**VIT_05s0020g00720 (non-specific serine/threonine protein kinase), Vitis vinifera**

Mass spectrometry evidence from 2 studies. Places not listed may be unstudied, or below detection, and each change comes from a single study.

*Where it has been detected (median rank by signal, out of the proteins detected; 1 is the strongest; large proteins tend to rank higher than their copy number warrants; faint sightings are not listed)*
* leaf petiole (Vitis vinifera with Grapevine red blotch virus) [rank 570 of 4000 (1 study)]
* leaf petiole [rank 630 of 3900 (1 study)]
* young leaf [rank 1100 of 2400 (1 study)]
* young leaf (Vitis vinifera with Grapevine red blotch virus) [rank 1200 of 2400 (1 study)]
* leaf [rank 1300 of 2300 (1 study)]
* leaf (Vitis vinifera with Grapevine red blotch virus) [rank 2100 of 3000 (1 study)]

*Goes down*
* berry mesocarp of Niagara Rosada grapevine; veraison vs pre-veraison: 2.3× (n=3)
* berry mesocarp of Niagara Rosada grapevine; post-veraison vs pre-veraison: 3.7× (n=3)
* berry mesocarp of Niagara Rosada grapevine; post-veraison vs veraison: 1.5× (n=3)